# Plasmodium berghei PBANKA_0511900 (60S ribosomal protein L3, putative)

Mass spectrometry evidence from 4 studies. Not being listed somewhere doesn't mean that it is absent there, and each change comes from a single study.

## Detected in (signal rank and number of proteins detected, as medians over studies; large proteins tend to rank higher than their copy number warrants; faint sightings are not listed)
schizonts; no. 210 of 1800 (1 study)
zygotes; no. 280 of 1200 (1 study)
salivary gland (Anopheles gambiae with Plasmodium berghei); no. 1600 of 3000 (1 study)

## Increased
salivary glands of adult female Anopheles gambiae mosquitoes | Plasmodium berghei infection vs uninfected | quantified only in P. berghei infected (n=3)

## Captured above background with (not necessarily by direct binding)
anti-RFP pull-downs from Plasmodium berghei ANKA schizonts | mCherry-PP1c pull-down vs wild-type control pull-down | 3.8× (n=5)